## Probable chalcone--flavanone isomerase 3 (CHI3), Arabidopsis thaliana [Q8VZW3]

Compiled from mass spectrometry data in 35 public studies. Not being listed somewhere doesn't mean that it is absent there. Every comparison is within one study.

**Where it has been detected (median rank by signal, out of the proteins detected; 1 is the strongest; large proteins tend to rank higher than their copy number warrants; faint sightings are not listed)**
root: no. 1400 of 6600 (5 studies, 1100 to 2600)
seedling: no. 1500 of 4700 (15 studies, middle half 1300 to 2100)
shoot: no. 2000 of 6000 (3 studies, 1800 to 2100)
seedling (Arabidopsis thaliana with Actinacidiphila bryophytorum): no. 1200 of 2400 (1 study)
rosette: no. 1700 of 3800 (3 studies, 1400 to 2000)
leaf: no. 1900 of 3000 (6 studies, 990 to 2900)
leaf epidermis: no. 2300 of 3700 (1 study)
whole plant: no. 3700 of 7700 (2 studies, 3000 to 4500)

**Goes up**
leaves of five-week-old Arabidopsis thaliana plants | 24 h high light vs control light, wild type | 3.5x (n=3)
leaves of five-week-old Arabidopsis thaliana plants | 24 h high light vs control light, UPP amiRNA knockdown | 3.3x (n=3)
apoplastic cell wall-associated proteins extracted with CaCl2 from rosettes of Arabidopsis thaliana accession Col-0 | cold acclimation vs non-acclimated | 2.3x (n=4)
seeds of Arabidopsis thaliana accession Cvi-0 vs seeds of Arabidopsis thaliana accession Col-0 | Cvi-0 vs Col-0, imbibed seeds, polysomal fraction | 3.5x (n=3)
whole seedlings of Arabidopsis thaliana Col-0 grown 3 days in the dark | 12 h white light vs 0 h (etiolated) | 2.5x (n=3)
whole seedlings of Arabidopsis thaliana Col-0 grown 3 days in the dark | 24 h white light vs 0 h (etiolated) | 4.7x (n=3)
whole seedlings of Arabidopsis thaliana Col-0 grown 3 days in the dark | 48 h white light vs 0 h (etiolated) | 5.4x (n=3)
whole seedlings of Arabidopsis thaliana Col-0 grown 3 days in the dark | 72 h white light vs 0 h (etiolated) | 7.2x (n=3)
whole seedlings of Arabidopsis thaliana Col-0 grown 3 days in the dark | 96 h white light vs 0 h (etiolated) | 8.2x (n=3)
3-day-old Arabidopsis thaliana seedlings | bpg2 mutant with heterozygous uS10c deletion vs wild type | 1.7x (n=3)
seedlings of Arabidopsis thaliana Col-0 | 150 mM NaCl for 2 days vs untreated, in Col-0 | 1.8x (n=3)
Arabidopsis thaliana Col-0 plants | nitrogen starvation vs control with nitrogen | 1.5x (n=4)
Arabidopsis thaliana plants | nitrogen starvation vs control with nitrogen, in atg7 knockout | 2x (n=4)
Arabidopsis thaliana plants | nitrogen starvation vs control with nitrogen, in atg8 nine-gene mutant | 1.7x (n=4)

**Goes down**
leaves of mature rosette of Arabidopsis thaliana | ciaf1-1 mutant vs wild type Col-0 | 1.3x (n=2)
leaves of 28-day-old Arabidopsis thaliana plants | pNHP2 line vs wild type | 1.7x (n=3)
whole Arabidopsis thaliana plants | var1-1 mutant vs wild type, under cold stress at 12 °C | 4.6x (n=3)
Arabidopsis thaliana Col-0 plants | carbon starvation vs control with carbon | 3.3x (n=4)
Arabidopsis thaliana plants | carbon starvation vs control with carbon, in atg5 knockout | 2.4x (n=4)
Arabidopsis thaliana plants | carbon starvation vs control with carbon, in atg7 knockout | 2.2x (n=4)
Arabidopsis thaliana plants | carbon starvation vs control with carbon, in atg8 nine-gene mutant | 2.8x (n=4)

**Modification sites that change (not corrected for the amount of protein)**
K97 ubiquitination (K-ε-GG) (Q8VZW3): 10-day-old Arabidopsis thaliana seedlings | dexamethasone (10 µM, 6 h, VND7 induction) vs mock, in VND7-VP16-GR line | 1.6x lower (n=4)